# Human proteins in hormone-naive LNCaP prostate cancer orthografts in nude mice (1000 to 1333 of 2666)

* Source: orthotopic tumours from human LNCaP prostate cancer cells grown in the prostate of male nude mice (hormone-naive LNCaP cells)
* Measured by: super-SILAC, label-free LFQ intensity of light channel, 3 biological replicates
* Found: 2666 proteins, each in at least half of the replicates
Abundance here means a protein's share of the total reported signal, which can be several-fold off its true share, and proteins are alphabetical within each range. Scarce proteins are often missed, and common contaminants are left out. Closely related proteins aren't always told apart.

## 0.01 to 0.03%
* AAAS (Aladin)
* AASDHPPT (L-aminoadipate-semialdehyde dehydrogenase-phosphopantetheinyl transferase)
* ABCB6 (ATP-binding cassette sub-family B member 6)
* ABCC4 (ATP-binding cassette sub-family C member 4)
* ABCF3 (ATP-binding cassette sub-family F member 3)
* ABHD10 (Palmitoyl-protein thioesterase ABHD10, mitochondrial)
* ACO2 (Aconitate hydratase, mitochondrial)
* ADI1 (Acireductone dioxygenase)
* ADO (2-aminoethanethiol dioxygenase)
* ADPRS (ADP-ribosylhydrolase ARH3)
* AGPAT5 (1-acyl-sn-glycerol-3-phosphate acyltransferase epsilon)
* AGPS (Alkyldihydroxyacetonephosphate synthase, peroxisomal)
* ALDH1A1 (Aldehyde dehydrogenase 1A1)
* ALG2 (Alpha-1,3/1,6-mannosyltransferase ALG2)
* ANKFY1 (Rabankyrin-5)
* ARHGDIA (Rho GDP-dissociation inhibitor 1)
* ARL6IP5 (PRA1 family protein 3)
* ATAD2 (ATPase family AAA domain-containing protein 2)
* ATIC (Bifunctional purine biosynthesis protein ATIC)
* ATOX1 (Copper transport protein ATOX1)
* ATP13A1 (Endoplasmic reticulum transmembrane helix translocase)
* ATP1B1 (Sodium/potassium-transporting ATPase subunit beta-1)
* ATP2C1 (Calcium-transporting ATPase type 2C member 1)
* ATP6V1B2 (V-type proton ATPase subunit B, brain isoform)
* ATPase (ATP synthase protein 8)
* B7Z532 (60 kDa heat shock protein, mitochondrial)
* BAG5 (BAG family molecular chaperone regulator 5)
* BCAP29 (B-cell receptor-associated protein 29)
* BID (BH3-interacting domain death agonist)
* C17orf75 (Protein Njmu-R1)
* CAP1 (Adenylyl cyclase-associated protein 1)
* CAPN2 (Calpain-2 catalytic subunit)
* CBR1 (Carbonyl reductase [NADPH] 1)
* CBR4 (3-oxoacyl-[acyl-carrier-protein] reductase)
* CCAR2 (Cell cycle and apoptosis regulator protein 2)
* CCDC22 (Coiled-coil domain-containing protein 22)
* CCT7 (T-complex protein 1 subunit eta)
* CD47 (Leukocyte surface antigen CD47)
* CDC5L (Cell division cycle 5-like protein)
* CERS4 (Ceramide synthase 4)
* CHAMP1 (Chromosome alignment-maintaining phosphoprotein 1)
* CHCHD2/CHCHD2P9 (Coiled-coil-helix-coiled-coil-helix domain-containing protein 2)
* CLASP2 (CLIP-associating protein 2)
* CMAS (N-acylneuraminate cytidylyltransferase)
* CMPK1 (UMP-CMP kinase)
* COBLL1 (Cordon-bleu protein-like 1)
* COG1 (Conserved oligomeric Golgi complex subunit 1)
* COG4 (Conserved oligomeric Golgi complex subunit 4)
* COG8 (Conserved oligomeric Golgi complex subunit 8)
* COLGALT1 (Procollagen galactosyltransferase 1)
* COPS8 (COP9 signalosome complex subunit 8)
* COX1 (Cytochrome c oxidase subunit 1)
* COX20 (Cytochrome c oxidase assembly protein COX20, mitochondrial)
* COX7A2L (Cytochrome c oxidase subunit 7A2-like, mitochondrial)
* CPD (Carboxypeptidase D)
* CPNE1 (Copine-1)
* CRYL1 (Lambda-crystallin homolog)
* CTBS (Di-N-acetylchitobiase)
* CTNNA1 (Catenin alpha-1)
* DBNL (Drebrin-like protein)
* DDB1 (DNA damage-binding protein 1)
* DDRGK1 (DDRGK domain-containing protein 1)
* DDX18 (ATP-dependent RNA helicase DDX18)
* DHCR24 (Delta(24)-sterol reductase)
* DHX29 (ATP-dependent RNA helicase DHX29)
* DLAT (Dihydrolipoyllysine-residue acetyltransferase component of pyruvate dehydrogenase complex, mitochondrial)
* DMAC2L (ATP synthase subunit s, mitochondrial)
* DNAJC1 (DnaJ homolog subfamily C member 1)
* DNAJC13 (DnaJ homolog subfamily C member 13)
* DNAJC17 (DnaJ homolog subfamily C member 17)
* DNASE2 (Deoxyribonuclease-2-alpha)
* DOHH (Deoxyhypusine hydroxylase)
* DOP1B (Protein DOP1B)
* DUSP3 (Dual specificity protein phosphatase 3)
* EBNA1BP2 (Probable rRNA-processing protein EBP2)
* EDC4 (Enhancer of mRNA-decapping protein 4)
* EFL1 (Elongation factor-like GTPase 1)
* EIF2S2 (Eukaryotic translation initiation factor 2 subunit 2)
* EIF3G (Eukaryotic translation initiation factor 3 subunit G)
* ELAVL1 (ELAV-like protein 1)
* EMG1 (Ribosomal RNA small subunit methyltransferase NEP1)
* ERAP1 (Endoplasmic reticulum aminopeptidase 1)
* EXOSC3 (Exosome complex component RRP40)
* EXOSC8 (Exosome complex component RRP43)
* FAM3C (Protein FAM3C)
* FEN1 (Flap endonuclease 1)
* FKBP15 (FK506-binding protein 15)
* FLOT1 (Flotillin-1)
* FN3KRP (Ketosamine-3-kinase)
* FOXRED1 (FAD-dependent oxidoreductase domain-containing protein 1)
* FTO (Alpha-ketoglutarate-dependent dioxygenase FTO)
* FTSJ3 (pre-rRNA 2'-O-ribose RNA methyltransferase FTSJ3)
* FYCO1 (FYVE and coiled-coil domain-containing protein 1)
* G6PD (Glucose-6-phosphate 1-dehydrogenase)
* GAK (Cyclin-G-associated kinase)
* GALE (UDP-glucose 4-epimerase)
* GALNT3 (Polypeptide N-acetylgalactosaminyltransferase 3)
* GCA (Grancalcin)
* GFM2 (Ribosome-releasing factor 2, mitochondrial)
* GLA (Alpha-galactosidase A)
* GLMN (Glomulin)
* GLRX (Glutaredoxin-1)
* GLYATL1 (Glycine N-acyltransferase-like protein 1)
* GNL1 (Guanine nucleotide-binding protein-like 1)
* GNPNAT1 (Glucosamine 6-phosphate N-acetyltransferase)
* GOLGA4 (Golgin subfamily A member 4)
* GOLGA5 (Golgin subfamily A member 5)
* GOLM2 (Protein GOLM2)
* GPKOW (G-patch domain and KOW motifs-containing protein)
* GPS1 (COP9 signalosome complex subunit 1)
* GPX1 (Glutathione peroxidase 1)
* GRSF1 (G-rich sequence factor 1)
* GTF2E2 (Transcription initiation factor IIE subunit beta)
* GTF3C1 (General transcription factor 3C polypeptide 1)
* GTF3C5 (General transcription factor 3C polypeptide 5)
* H6PD (GDH/6PGL endoplasmic bifunctional protein)
* HAT1 (Histone acetyltransferase type B catalytic subunit)
* HAX1 (HCLS1-associated protein X-1)
* HDHD3 (Haloacid dehalogenase-like hydrolase domain-containing protein 3)
* HIBADH (3-hydroxyisobutyrate dehydrogenase, mitochondrial)
* HIBCH (3-hydroxyisobutyryl-CoA hydrolase, mitochondrial)
* HMGCS1 (Hydroxymethylglutaryl-CoA synthase, cytoplasmic)
* HMGCS2 (Hydroxymethylglutaryl-CoA synthase, mitochondrial)
* HNRNPU (Heterogeneous nuclear ribonucleoprotein U)
* HNRNPUL1 (Heterogeneous nuclear ribonucleoprotein U-like protein 1)
* HS1BP3 (HCLS1-binding protein 3)
* HSD17B12 (Very-long-chain 3-oxoacyl-CoA reductase)
* HSDL1 (Inactive hydroxysteroid dehydrogenase-like protein 1)
* HSPA4L (Heat shock 70 kDa protein 4L)
* IBA57 (Iron-sulfur cluster assembly factor IBA57, mitochondrial)
* IFT27 (Intraflagellar transport protein 27 homolog)
* IMPA1 (Inositol monophosphatase 1)
* ITGA6 (Integrin alpha-6)
* ITGAV (Integrin alpha-V)
* ITPRID2 (Protein ITPRID2)
* L2HGDH (L-2-hydroxyglutarate dehydrogenase, mitochondrial)
* LDHD (Probable D-lactate dehydrogenase, mitochondrial)
* LGALS3BP (Galectin-3-binding protein)
* LPCAT1 (Lysophosphatidylcholine acyltransferase 1)
* LRRC40 (Leucine-rich repeat-containing protein 40)
* LSR (Lipolysis-stimulated lipoprotein receptor)
* MAIP1 (m-AAA protease-interacting protein 1, mitochondrial)
* MAN1B1 (Endoplasmic reticulum mannosyl-oligosaccharide 1,2-alpha-mannosidase)
* MAP7 (Ensconsin)
* MARS2 (Methionine--tRNA ligase, mitochondrial)
* MCFD2 (Multiple coagulation factor deficiency protein 2)
* MESD (LRP chaperone MESD)
* MGMT (Methylated-DNA--protein-cysteine methyltransferase)
* MMUT (Methylmalonyl-CoA mutase, mitochondrial)
* MON1B (Vacuolar fusion protein MON1 homolog B)
* MRI1 (Methylthioribose-1-phosphate isomerase)
* MRPL10 (Large ribosomal subunit protein uL10m)
* MRPL11 (Large ribosomal subunit protein uL11m)
* MRPL15 (Large ribosomal subunit protein uL15m)
* MRPL16 (Large ribosomal subunit protein uL16m)
* MRPL18 (Large ribosomal subunit protein uL18m)
* MRPL2 (Large ribosomal subunit protein uL2m)
* MRPL23 (Large ribosomal subunit protein uL23m)
* MRPL33 (Large ribosomal subunit protein bL33m)
* MRPL39 (Large ribosomal subunit protein mL39)
* MRPL40 (Large ribosomal subunit protein mL40)
* MRPL43 (Large ribosomal subunit protein mL43)
* MRPL48 (Large ribosomal subunit protein mL48)
* MRPL57 (Large ribosomal subunit protein mL63)
* MRPL58 (Large ribosomal subunit protein mL62)
* MRPS17 (Small ribosomal subunit protein uS17m)
* MRPS18A (Large ribosomal subunit protein mL66)
* MRPS26 (Small ribosomal subunit protein mS26)
* MRPS33 (Small ribosomal subunit protein mS33)
* MRRF (Ribosome-recycling factor, mitochondrial)
* MRTO4 (mRNA turnover protein 4 homolog)
* MTNAP1 (Mitochondrial nucleoid-associated protein 1)
* MTX2 (Metaxin-2)
* MYDGF (Myeloid-derived growth factor)
* NAA25 (N-alpha-acetyltransferase 25, NatB auxiliary subunit)
* NAGA (Alpha-N-acetylgalactosaminidase)
* NARS2 (Asparaginyl-tRNA synthetase)
* NAXD (ATP-dependent (S)-NAD(P)H-hydrate dehydratase)
* NDUFA13 (NADH dehydrogenase [ubiquinone] 1 alpha subcomplex subunit 13)
* NDUFA2 (NADH dehydrogenase [ubiquinone] 1 alpha subcomplex subunit 2)
* NDUFAF2 (NADH dehydrogenase [ubiquinone] 1 alpha subcomplex assembly factor 2)
* NDUFB3 (NADH dehydrogenase [ubiquinone] 1 beta subcomplex subunit 3)
* NDUFB6 (NADH dehydrogenase [ubiquinone] 1 beta subcomplex subunit 6)
* NDUFB8 (NADH dehydrogenase [ubiquinone] 1 beta subcomplex subunit 8, mitochondrial)
* NDUFV3 (NADH dehydrogenase [ubiquinone] flavoprotein 3, mitochondrial)
* NIBAN1 (Protein Niban 1)
* NMD3 (60S ribosomal export protein NMD3)
* NOL11 (Nucleolar protein 11)
* NOL3 (Nucleolar protein 3)
* NOL6 (Nucleolar protein 6)
* NOP14 (Nucleolar protein 14)
* NOP58 (Nucleolar protein 58)
* NSUN2 (RNA cytosine C(5)-methyltransferase NSUN2)
* NUDCD1 (NudC domain-containing protein 1)
* NUDT8 (Mitochondrial coenzyme A diphosphatase NUDT8)
* NUP153 (Nuclear pore complex protein Nup153)
* NUP160 (Nuclear pore complex protein Nup160)
* NUP54 (Nucleoporin p54)
* PAFAH1B2 (Platelet-activating factor acetylhydrolase IB subunit alpha2)
* PAXX (Protein PAXX)
* PCK2 (Phosphoenolpyruvate carboxykinase [GTP], mitochondrial)
* PFDN1 (Prefoldin subunit 1)
* PGRMC2 (Membrane-associated progesterone receptor component 2)
* PIGT (GPI-anchor transamidase component PIGT)
* PIR (Pirin)
* PKN2 (Serine/threonine-protein kinase N2)
* PLRG1 (Pleiotropic regulator 1)
* POFUT1 (GDP-fucose protein O-fucosyltransferase 1)
* POGZ (Pogo transposable element with ZNF domain)
* POLB (DNA polymerase beta)
* POLR1G (DNA-directed RNA polymerase I subunit RPA34)
* PPA2 (Inorganic pyrophosphatase 2, mitochondrial)
* PPAN (Suppressor of SWI4 1 homolog)
* PPID (Peptidyl-prolyl cis-trans isomerase D)
* PPP1R10 (Serine/threonine-protein phosphatase 1 regulatory subunit 10)
* PPP6R3 (Serine/threonine-protein phosphatase 6 regulatory subunit 3)
* PRKCD (Protein kinase C delta type)
* PRRC2A (Protein PRRC2A)
* PSMB2 (Proteasome subunit beta type-2)
* PSMB4 (Proteasome subunit beta type-4)
* PSMD12 (26S proteasome non-ATPase regulatory subunit 12)
* PSMD3 (26S proteasome non-ATPase regulatory subunit 3)
* PSMD6 (26S proteasome non-ATPase regulatory subunit 6)
* PSMG2 (Proteasome assembly chaperone 2)
* PTPN1 (Tyrosine-protein phosphatase non-receptor type 1)
* PTPN23 (Tyrosine-protein phosphatase non-receptor type 23)
* PTPN6 (Tyrosine-protein phosphatase non-receptor type 6)
* PTPRF (Receptor-type tyrosine-protein phosphatase F)
* PTRHD1 (Putative peptidyl-tRNA hydrolase PTRHD1)
* PUM3 (Pumilio homolog 3)
* PWP2 (Periodic tryptophan protein 2 homolog)
* PYCR2 (Pyrroline-5-carboxylate reductase 2)
* PYM1 (Partner of Y14 and mago)
* Q53G79 (Carnitine O-palmitoyltransferase 2, mitochondrial)
* QSOX2 (Sulfhydryl oxidase 2)
* RAB3GAP1 (Rab3 GTPase-activating protein catalytic subunit)
* RAD23B (UV excision repair protein RAD23 homolog B)
* RBBP9 (Serine hydrolase RBBP9)
* RBM10 (RNA-binding protein 10)
* RBM47 (RNA-binding protein 47)
* RETSAT (All-trans-retinol 13,14-reductase)
* RFC1 (Replication factor C subunit 1)
* RNF113A (E3 ubiquitin-protein ligase RNF113A)
* RNF213 (E3 ubiquitin-protein ligase RNF213)
* RPAP3 (RNA polymerase II-associated protein 3)
* RPRD2 (Regulation of nuclear pre-mRNA domain-containing protein 2)
* RPS19 (Small ribosomal subunit protein eS19)
* RPS21 (Small ribosomal subunit protein eS21)
* RPS6KA1 (Ribosomal protein S6 kinase alpha-1)
* RRP8 (Ribosomal RNA-processing protein 8)
* RUSF1 (RUS family member 1)
* SACM1L (Phosphatidylinositol-3-phosphatase SAC1)
* SCAMP3 (Secretory carrier-associated membrane protein 3)
* SCAMP4 (Secretory carrier-associated membrane protein 4)
* SCARB1 (Scavenger receptor class B member 1)
* SCLY (Selenocysteine lyase)
* SCO2 (Protein SCO2 homolog, mitochondrial)
* SCRIB (Protein scribble homolog)
* SDSL (Serine dehydratase-like)
* SELENOH (Selenoprotein H)
* SERBP1 (SERPINE1 mRNA-binding protein 1)
* SFXN2 (Sideroflexin-2)
* SGTA (Small glutamine-rich tetratricopeptide repeat-containing protein alpha)
* SIAE (Sialate O-acetylesterase)
* SIGMAR1 (Sigma non-opioid intracellular receptor 1)
* SIRT2 (NAD-dependent protein deacetylase sirtuin-2)
* SIRT3 (NAD-dependent protein deacetylase sirtuin-3, mitochondrial)
* SLC16A1 (Monocarboxylate transporter 1)
* SLC25A24 (Mitochondrial adenyl nucleotide antiporter SLC25A24)
* SLC7A1 (High affinity cationic amino acid transporter 1)
* SNRNP40 (U5 small nuclear ribonucleoprotein 40 kDa protein)
* SPATA20 (Spermatogenesis-associated protein 20)
* SPON2 (Spondin-2)
* SRA1 (Steroid receptor RNA activator 1)
* SRI (Sorcin)
* SRP9 (Signal recognition particle 9 kDa protein)
* SRSF9 (Serine/arginine-rich splicing factor 9)
* STIM1 (Stromal interaction molecule 1)
* STUB1 (E3 ubiquitin-protein ligase CHIP)
* STX12 (Syntaxin-12)
* SUCLG1 (Succinate--CoA ligase [ADP/GDP-forming] subunit alpha, mitochondrial)
* SUMF2 (Inactive C-alpha-formylglycine-generating enzyme 2)
* SUPT16H (FACT complex subunit SPT16)
* SUPV3L1 (ATP-dependent RNA helicase SUPV3L1, mitochondrial)
* SYMPK (Symplekin)
* TBL1XR1 (F-box-like/WD repeat-containing protein TBL1XR1)
* TECR (Very-long-chain enoyl-CoA reductase)
* TEX264 (Testis-expressed protein 264)
* THOC1 (THO complex subunit 1)
* TIMM17B (Mitochondrial import inner membrane translocase subunit Tim17-B)
* TM9SF4 (Transmembrane 9 superfamily member 4)
* TMA16 (Translation machinery-associated protein 16)
* TMOD3 (Tropomodulin-3)
* TNPO3 (Transportin-3)
* TOMM40 (Mitochondrial import receptor subunit TOM40 homolog)
* TPMT (Thiopurine S-methyltransferase)
* TPRKB (EKC/KEOPS complex subunit TPRKB)
* TRMT1 (tRNA (guanine(26)-N(2))-dimethyltransferase)
* TRMT5 (tRNA (guanine(37)-N(1))-methyltransferase)
* TSR1 (Pre-rRNA-processing protein TSR1 homolog)
* TST (Thiosulfate sulfurtransferase)
* TUBG1/TUBG2 (Tubulin gamma-1 chain)
* TUBGCP2 (Gamma-tubulin complex component 2)
* TUT1 (Speckle targeted PIP5K1A-regulated poly(A) polymerase)
* UBE2S (Ubiquitin-conjugating enzyme E2 S)
* UBE2T (Ubiquitin-conjugating enzyme E2 T)
* UBE3C (Ubiquitin-protein ligase E3C)
* UBL4A (Ubiquitin-like protein 4A)
* UCHL5 (Ubiquitin carboxyl-terminal hydrolase isozyme L5)
* UFD1 (Ubiquitin recognition factor in ER-associated degradation protein 1)
* UFSP2 (Ufm1-specific protease 2)
* UGT2B17/UGT2B15 (UDP-glucuronosyltransferase 2B17)
* UQCR10 (Cytochrome b-c1 complex subunit 9)
* UROD (Uroporphyrinogen decarboxylase)
* USP10 (Ubiquitin carboxyl-terminal hydrolase 10)
* USP5 (Ubiquitin carboxyl-terminal hydrolase 5)
* USP54 (Ubiquitin carboxyl-terminal hydrolase 54)
* UTP6 (U3 small nucleolar RNA-associated protein 6 homolog)
* VAPB (Vesicle-associated membrane protein-associated protein B/C)
* VPS51 (Vacuolar protein sorting-associated protein 51 homolog)
* VTA1 (Vacuolar protein sorting-associated protein VTA1 homolog)
* WASHC5 (WASH complex subunit 5)
* WDR11 (WD repeat-containing protein 11)
* WDR18 (WD repeat-containing protein 18)
* WDR55 (WD repeat-containing protein 55)
* WDR77 (Methylosome protein WDR77)
* XPO5 (Exportin-5)
* XRCC1 (DNA repair protein XRCC1)
* YBX1 (Y-box-binding protein 1)
* YWHAH (14-3-3 protein eta)
* YWHAQ (14-3-3 protein theta)
* ZNF622 (Cytoplasmic 60S subunit biogenesis factor ZNF622)
* ZNF888/ZNF701 (Zinc finger protein 888)
* ZPR1 (Zinc finger protein ZPR1)